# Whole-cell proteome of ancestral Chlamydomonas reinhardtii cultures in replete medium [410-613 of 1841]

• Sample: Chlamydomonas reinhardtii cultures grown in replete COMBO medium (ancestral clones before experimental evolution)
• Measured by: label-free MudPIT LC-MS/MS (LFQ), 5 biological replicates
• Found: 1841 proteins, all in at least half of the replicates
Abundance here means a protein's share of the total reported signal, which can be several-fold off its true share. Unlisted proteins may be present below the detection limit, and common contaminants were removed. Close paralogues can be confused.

rank,gene,protein name,abundance (%)
410,CHLRE_06g307450v5,Splicing factor 3A subunit 1,0.025
411,CHLRE_01g028600v5,Ketoreductase domain-containing protein,0.025
412,CHLRE_07g357850v5,Large ribosomal subunit protein eL22,0.025
413,CHLRE_11g481126v5,Oxidoreductase FAD/NAD(P)-binding domain-containing protein,0.025
414,CHLRE_01g045550v5,Sugar phosphate transporter domain-containing protein,0.025
415,ERY2,Large ribosomal subunit protein uL22c,0.024
416,CHLRE_09g391097v5,Large ribosomal subunit protein eL24-related N-terminal domain-containing protein,0.024
417,CHLRE_06g295400v5,Mitochondrial carrier protein,0.024
418,CHLRE_01g061077v5,Uncharacterized protein,0.024
419,CHLRE_05g232150v5,Glutamate dehydrogenase,0.024
420,CHLRE_03g172300v5,CR057 protein,0.024
421,CHLRE_10g440050v5,NAD-dependent epimerase/dehydratase domain-containing protein,0.024
422,CHLRE_10g423650v5,Large ribosomal subunit protein uL11c,0.024
423,CHLRE_08g358556v5,Uncharacterized protein,0.023
424,CHLRE_16g677450v5,glucose-6-phosphate 1-epimerase,0.023
425,CHLRE_10g441400v5,Nop domain-containing protein,0.023
426,CHLRE_06g303300v5,Peptidyl-prolyl cis-trans isomerase CYP38-like PsbQ-like domain-containing protein,0.023
427,CHLRE_10g430501v5,PB1 domain-containing protein,0.023
428,CHLRE_17g710300v5,Pherophorin domain-containing protein,0.023
429,CHLRE_04g215850v5,Importin subunit alpha,0.023
430,CHLRE_16g675650v5,methylmalonate-semialdehyde dehydrogenase (CoA acylating),0.023
431,ARL3,ADP-ribosylation factor-like protein 3,0.023
432,CHLRE_04g213250v5,Uncharacterized protein,0.023
433,CHLRE_09g387949v5,Uncharacterized protein,0.023
434,CHLRE_01g034400v5,6-phosphogluconolactonase,0.023
435,Cre01.g049500.t1.2,,0.023
436,CHLRE_14g619133v5,"Succinate dehydrogenase [ubiquinone] flavoprotein subunit, mitochondrial",0.023
437,CHLRE_09g392867v5,Uncharacterized protein,0.022
438,CHLRE_01g035350v5,enoyl-[acyl-carrier-protein] reductase,0.022
439,CHLRE_07g343700v5,dihydrolipoyllysine-residue succinyltransferase,0.022
440,CHLRE_12g537100v5,valine--tRNA ligase,0.022
441,CHLRE_01g005050v5,Golgi apparatus protein 1,0.022
442,CHLRE_06g293850v5,Uncharacterized protein,0.022
443,CHLRE_17g703700v5,"Succinate--CoA ligase [ADP-forming] subunit beta, mitochondrial",0.022
444,CHLRE_02g081050v5,Flagellar associated protein,0.022
445,CHLRE_08g362450v5,Alpha-amylase,0.022
446,CHLRE_12g546500v5,Cytochrome b561 domain-containing protein,0.022
447,CHLRE_12g494450v5,"30S ribosomal protein S16, chloroplastic",0.022
448,CHLRE_02g088850v5,"6,7-dimethyl-8-ribityllumazine synthase",0.022
449,CHLRE_11g467400v5,Uncharacterized protein,0.022
450,CHLRE_03g146247v5,"NADH dehydrogenase [ubiquinone] iron-sulfur protein 4, mitochondrial",0.022
451,CHLRE_12g526800v5,"6-phosphogluconate dehydrogenase, decarboxylating",0.022
452,CHLRE_11g468359v5,Pherophorin domain-containing protein,0.022
453,CHLRE_09g396100v5,Pherophorin domain-containing protein,0.022
454,CHLRE_03g149650v5,"carotenoid 9,10-dioxygenase",0.022
455,CHLRE_06g258600v5,Dienelactone hydrolase domain-containing protein,0.021
456,CHLRE_12g512600v5,Large ribosomal subunit protein uL15/eL18 domain-containing protein,0.021
457,CHLRE_12g519100v5,acetyl-CoA carboxytransferase,0.021
458,GPX5,Glutathione peroxidase-like peroxiredoxin GPX5,0.021
459,CHLRE_03g189300v5,Plastid lipid-associated protein/fibrillin conserved domain-containing protein,0.021
460,CHLRE_02g091100v5,Ribosomal protein L15,0.021
461,CHLRE_06g293150v5,Phosphoglycerate mutase,0.021
462,CHLRE_01g026900v5,FAD-binding domain-containing protein,0.021
463,CHLRE_09g391650v5,Uncharacterized protein,0.021
464,CHLRE_03g194200v5,pyruvate dehydrogenase (acetyl-transferring),0.021
465,CHLRE_04g229700v5,UTP--glucose-1-phosphate uridylyltransferase,0.021
466,CHLRE_01g027800v5,V-type proton ATPase subunit H,0.021
467,CHLRE_04g214500v5,Isocitrate dehydrogenase [NADP],0.021
468,CHLRE_13g578750v5,dihydropyrimidine dehydrogenase (NADP(+)),0.021
469,CHLRE_12g485150v5,Glyceraldehyde-3-phosphate dehydrogenase,0.02
470,CHLRE_07g337650v5,Pyruvate dehydrogenase E1 component subunit alpha,0.02
471,Cre10.g430150.t1.2,,0.02
472,CHLRE_02g080900v5,glutaredoxin-dependent peroxiredoxin,0.02
473,CHLRE_10g423250v5,Malate dehydrogenase,0.02
474,CHLRE_06g261500v5,GST N-terminal domain-containing protein,0.02
475,CHLRE_09g394436v5,H(+)-exporting diphosphatase,0.02
476,CHLRE_16g652550v5,KOW domain-containing protein,0.02
477,Cre02.g073550.t1.2,,0.02
478,CHLRE_12g542350v5,UspA domain-containing protein,0.02
479,CHLRE_08g372950v5,4-hydroxy-3-methylbut-2-enyl diphosphate reductase,0.02
480,CHLRE_01g039300v5,Polyadenylate-binding protein,0.02
481,CHLRE_07g333900v5,Putative NADH:ubiquinone oxidoreductase 12.5 kDa subunit,0.02
482,CAH1,Carbonic anhydrase 1,0.02
483,CHLRE_13g573400v5,Uncharacterized protein,0.02
484,CHLRE_09g386400v5,E1 ubiquitin-activating enzyme,0.019
485,CHLRE_12g534700v5,peptidylprolyl isomerase,0.019
486,CHLRE_10g427700v5,RNA helicase,0.019
487,CHLRE_12g486100v5,ATP-dependent Clp protease proteolytic subunit,0.019
488,CHLRE_06g278098v5,Uncharacterized protein,0.019
489,CHLRE_07g332300v5,Uncharacterized protein,0.019
490,CHLRE_06g284900v5,Peptidyl-prolyl cis-trans isomerase,0.019
491,CHLRE_13g586300v5,peptidylprolyl isomerase,0.019
492,CHLRE_06g265100v5,ABC transporter domain-containing protein,0.019
493,petC,"Cytochrome b6-f complex iron-sulfur subunit, chloroplastic",0.019
494,CHLRE_02g147900v5,Pyruvate kinase,0.019
495,CHLRE_05g241300v5,Sm protein F,0.019
496,CHLRE_16g687300v5,Uncharacterized protein,0.019
497,CHLRE_06g271700v5,Peptidase M20 dimerisation domain-containing protein,0.019
498,CHLRE_14g617826v5,Mitochondrial NADH:ubiquinone oxidoreductase 23 kDa subunit,0.019
499,CHLRE_17g734450v5,Uncharacterized protein,0.019
500,CHLRE_03g182050v5,Long-chain-fatty-acid--CoA ligase,0.019
501,CHLRE_13g566000v5,Formate--tetrahydrofolate ligase,0.019
502,CHLRE_02g077350v5,"Histidinol dehydrogenase, chloroplastic",0.019
503,CHLRE_16g696000v5,Uncharacterized protein,0.019
504,CHLRE_11g478800v5,Uncharacterized protein,0.019
505,CHLRE_16g680000v5,Uncharacterized protein,0.019
506,CHLRE_02g078700v5,JmjC domain-containing protein,0.019
507,CHLRE_12g508500v5,Peptidase M20 dimerisation domain-containing protein,0.019
508,H2A-II,Histone H2A,0.018
509,CHLRE_06g308500v5,Carbamoyl phosphate synthase arginine-specific small chain,0.018
510,Cre09.g394750.t1.2,,0.018
511,CHLRE_02g091050v5,Delta-aminolevulinic acid dehydratase,0.018
512,CHLRE_12g514500v5,Small ribosomal subunit protein uS17 N-terminal domain-containing protein,0.018
513,CHLRE_05g242350v5,P-type Ca(2+) transporter,0.018
514,CHLRE_08g358540v5,YdbS-like PH domain-containing protein,0.018
515,CHLRE_12g549852v5,Uncharacterized protein,0.018
516,Cre12.g546550.t1.1,,0.018
517,CHLRE_10g444700v5,"1,4-alpha-glucan branching enzyme",0.018
518,rps7,Small ribosomal subunit protein uS7c,0.018
519,CHLRE_12g493950v5,Uncharacterized protein,0.018
520,CHLRE_02g097400v5,Eukaryotic translation initiation factor 5A,0.018
521,rps12,Small ribosomal subunit protein uS12c,0.018
522,CHLRE_17g728800v5,Isopropylmalate dehydrogenase-like domain-containing protein,0.018
523,CHLRE_12g538700v5,Letm1 RBD domain-containing protein,0.018
524,CHLRE_11g468950v5,Complex III subunit 9,0.018
525,CHLRE_10g434450v5,Putative NADH:ubiquinone oxidoreductase 39 kDa subunit,0.018
526,CHLRE_11g467535v5,Uncharacterized protein,0.018
527,CHLRE_01g028850v5,Uncharacterized protein,0.017
528,CHLRE_03g149250v5,Isocitrate lyase,0.017
529,CHLRE_03g181200v5,methylcrotonoyl-CoA carboxylase,0.017
530,CHLRE_07g344550v5,Phosphoglycerate dehydrogenase,0.017
531,CHLRE_11g467778v5,uracil phosphoribosyltransferase,0.017
532,CHLRE_13g562550v5,"NADPH:adrenodoxin oxidoreductase, mitochondrial",0.017
533,Cre09.g396300.t1.2,,0.017
534,CHLRE_02g088400v5,PDZ domain-containing protein,0.017
535,CHLRE_12g529400v5,40S ribosomal protein S27,0.017
536,CHLRE_10g421300v5,Uncharacterized protein,0.017
537,CHLRE_03g156250v5,Ysc84 actin-binding domain-containing protein,0.017
538,CHLRE_12g510050v5,magnesium-protoporphyrin IX monomethyl ester (oxidative) cyclase,0.017
539,CHLRE_03g156750v5,T-complex protein 1 subunit epsilon,0.017
540,CHLRE_14g621450v5,Large ribosomal subunit protein uL18 C-terminal eukaryotes domain-containing protein,0.017
541,CHLRE_06g259850v5,Uncharacterized protein,0.017
542,CHLRE_16g663450v5,Uncharacterized protein,0.017
543,CHLRE_04g217932v5,50S ribosomal protein L35,0.017
544,CHLRE_02g115200v5,Large ribosomal subunit protein uL15/eL18 domain-containing protein,0.017
545,CHLRE_08g365632v5,PPM-type phosphatase domain-containing protein,0.017
546,CHLRE_16g691450v5,Uncharacterized protein,0.016
547,CHLRE_11g467350v5,Acyl-coenzyme A oxidase,0.016
548,CHLRE_03g208050v5,3-hydroxyacyl-[acyl-carrier-protein] dehydratase,0.016
549,CHLRE_01g052100v5,Large ribosomal subunit protein uL18c,0.016
550,SODA,"Superoxide dismutase [Mn], mitochondrial",0.016
551,Cre13.g605150.t1.2,,0.016
552,CHLRE_01g019250v5,NAD-dependent epimerase/dehydratase domain-containing protein,0.016
553,CHLRE_07g357350v5,Nitrogen regulatory protein PII,0.016
554,PETO,"Cytochrome b6-f complex subunit petO, chloroplastic",0.016
555,CHLRE_06g250902v5,methionine synthase,0.016
556,CHLRE_17g721300v5,Uncharacterized protein,0.016
557,CHLRE_03g189350v5,DUF7148 domain-containing protein,0.016
558,CHLRE_03g193850v5,"Succinate--CoA ligase [ADP-forming] subunit alpha, mitochondrial",0.016
559,CHLRE_06g251400v5,Uncharacterized protein,0.016
560,CHLRE_03g143887v5,arginine--tRNA ligase,0.016
561,CHLRE_06g249250v5,Ribosomal protein eL8/eL30/eS12/Gadd45 domain-containing protein,0.016
562,CHLRE_10g418100v5,Proteasome subunit alpha type,0.016
563,CHLRE_16g679500v5,NADH:ubiquinone oxidoreductase B8 subunit,0.016
564,CHLRE_12g488850v5,Clathrin adaptor alpha/beta/gamma-adaptin appendage Ig-like subdomain domain-containing protein,0.016
565,CHLRE_10g435300v5,Probable M18 family aminopeptidase 2,0.016
566,CHLRE_03g175200v5,Bacterial surface antigen (D15) domain-containing protein,0.016
567,CHLRE_10g423300v5,Peptidase S9 prolyl oligopeptidase catalytic domain-containing protein,0.015
568,CHLRE_12g513750v5,Glutaredoxin domain-containing protein,0.015
569,CHLRE_02g092900v5,GMP synthase [glutamine-hydrolyzing],0.015
570,CHLRE_12g533550v5,Pyruvate kinase,0.015
571,CHLRE_16g693600v5,Hydroxyproline-rich cell wall protein,0.015
572,CHLRE_06g258700v5,Uncharacterized protein,0.015
573,CHLRE_15g638400v5,UspA domain-containing protein,0.015
574,CHLRE_07g327400v5,NADH:ubiquinone oxidoreductase 30kDa subunit domain-containing protein,0.015
575,CHLRE_12g537581v5,MGS-like domain-containing protein,0.015
576,CHLRE_17g734548v5,"pyruvate, phosphate dikinase",0.015
577,CHLRE_14g627850v5,4-hydroxy-tetrahydrodipicolinate reductase,0.015
578,CHLRE_16g691800v5,Flavodoxin-like domain-containing protein,0.015
579,CHLRE_12g496700v5,Uncharacterized protein,0.015
580,CHLRE_12g532100v5,Uncharacterized protein,0.015
581,CHLRE_01g033550v5,protein disulfide-isomerase,0.015
582,rps9,Small ribosomal subunit protein uS9c,0.015
583,CHLRE_12g553678v5,Uncharacterized protein,0.015
584,CHLRE_09g394550v5,ribose-phosphate diphosphokinase,0.015
585,CHLRE_01g021251v5,argininosuccinate lyase,0.015
586,CHLRE_12g537200v5,"2-oxoglutarate dehydrogenase, mitochondrial",0.015
587,CHLRE_12g489153v5,60S ribosomal protein L31,0.014
588,CHLRE_07g315700v5,peptidylprolyl isomerase,0.014
589,CHLRE_03g182150v5,TPM domain-containing protein,0.014
590,CHLRE_06g300700v5,NAD(P)-binding domain-containing protein,0.014
591,CHLRE_09g409100v5,Uroporphyrinogen-III synthase,0.014
592,Cre03.g154350.t1.2,,0.014
593,CHLRE_10g452350v5,Uncharacterized protein,0.014
594,CHLRE_17g746997v5,alcohol dehydrogenase,0.014
595,CHLRE_16g689647v5,Argonaute-like protein,0.014
596,CHLRE_08g360550v5,Copper-containing nitrite reductase,0.014
597,CHLRE_12g520600v5,Uncharacterized protein,0.014
598,CHLRE_10g458550v5,CR084 protein,0.014
599,CHLRE_08g370650v5,Glucosamine/galactosamine-6-phosphate isomerase domain-containing protein,0.014
600,CHLRE_17g743897v5,thioredoxin-dependent peroxiredoxin,0.014
601,CHLRE_01g029650v5,Vacuolar protein sorting-associated protein 35,0.014
602,CHLRE_12g484050v5,60S ribosomal protein L36,0.014
603,CHLRE_06g264300v5,30S ribosomal protein S15,0.014
604,CHLRE_07g335400v5,ABC transporter domain-containing protein,0.014
605,CHLRE_02g142146v5,NmrA-like domain-containing protein,0.014
606,CHLRE_01g054150v5,Thioredoxin reductase,0.014
607,CHLRE_06g279400v5,Carboxypeptidase,0.014
608,CHLRE_13g584850v5,Uncharacterized protein,0.014
609,CHLRE_16g651550v5,Uncharacterized protein,0.014
610,CHLRE_17g715250v5,Biotin carboxyl carrier protein of acetyl-CoA carboxylase,0.014
611,CHLRE_07g325746v5,60S ribosomal protein L38,0.014
612,CHLRE_03g199150v5,NAD-dependent epimerase/dehydratase domain-containing protein,0.014
613,CHLRE_17g734900v5,Carboxypeptidase,0.014